== Macaca mulatta Solute carrier family 25 member 43 (SLC25A43) [F7GUA1] ==

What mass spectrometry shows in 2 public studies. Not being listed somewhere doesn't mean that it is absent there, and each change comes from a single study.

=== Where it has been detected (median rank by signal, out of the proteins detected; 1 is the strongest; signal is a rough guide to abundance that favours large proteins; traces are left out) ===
- pituitary gland  no. 56 of 7200 (1 study)
- duodenum  no. 52 of 5900 (1 study)
- thymus  no. 59 of 6800 (1 study)
- pancreas  no. 55 of 5300 (1 study)
- adrenal gland  no. 67 of 7100 (1 study)
- cecum  no. 71 of 6500 (1 study)
- ileocecum  no. 68 of 5300 (1 study)
- stomach  no. 76 of 6600 (1 study)
- spleen  no. 80 of 6400 (1 study)
- liver  no. 74 of 4900 (1 study)
- fallopian tube  no. 120 of 6400 (1 study)
- thyroid gland  no. 120 of 5000 (1 study)
- lung  no. 130 of 6200 (1 study)
- ovary  no. 120 of 4400 (1 study)
- skin of back  no. 160 of 5300 (1 study)
- facial skin  no. 160 of 3400 (1 study)
- femoral artery  no. 180 of 3500 (1 study)
- carotid artery  no. 230 of 4500 (1 study)
- femoral vein  no. 200 of 3300 (1 study)
- uterus  no. 270 of 4800 (1 study)
- primary visual cortex  no. 170 of 1200 (1 study)
- aortic arch  no. 350 of 4800 (1 study)
- entorhinal cortex  no. 250 of 1300 (1 study)
- dorsolateral prefrontal cortex  no. 320 of 1100 (1 study)
- skeletal muscle  no. 1200 of 2000 (1 study)